Toxoplasma gondii TGGT1_251680 putative histamine-releasing factor

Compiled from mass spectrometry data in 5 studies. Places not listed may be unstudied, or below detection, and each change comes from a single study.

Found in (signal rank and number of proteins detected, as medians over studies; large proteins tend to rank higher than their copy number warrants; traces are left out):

• tachyzoites | no. 330 of 4400 (3 studies, 320 to 910)
• cultured cells | no. 480 of 2600 (1 study)

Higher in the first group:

• Toxoplasma gondii infection vs uninfected [cultured human cells]: quantified only in infected (n=6)